== Sphingomyelins and ceramides in serum of healthy adults ==

Serum from healthy adults attending a health screening centre served as controls in a study of sepsis-induced acute respiratory distress syndrome. Sphingomyelins and ceramides, sphingolipids built on a sphingosine backbone, were measured by targeted LC-MS/MS.

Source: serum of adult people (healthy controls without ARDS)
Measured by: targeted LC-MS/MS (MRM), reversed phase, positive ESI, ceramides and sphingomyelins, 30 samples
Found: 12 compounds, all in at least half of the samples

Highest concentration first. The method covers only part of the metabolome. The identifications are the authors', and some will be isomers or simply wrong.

SM 18:1;O2/16:0; SM 18:1;O2/24:1; SM 18:1;O2/24:0; SM 18:1;O2/18:0; SM 18:1;O2/18:1; Cer 18:1;O2/24:0; Cer 18:1;O2/24:1; Cer 18:1;O2/16:0; Cer 18:1;O2/20:0; Cer 18:1;O2/18:0; Cer 18:1;O2/18:1; Cer 18:1;O2/14:0.

By share, sphingomyelins far exceed ceramides, and SM 18:1;O2/16:0 is the largest, followed by the very-long-chain 24:1 and 24:0 sphingomyelins. Among the ceramides, the very-long-chain Cer 18:1;O2/24:0 has the largest share.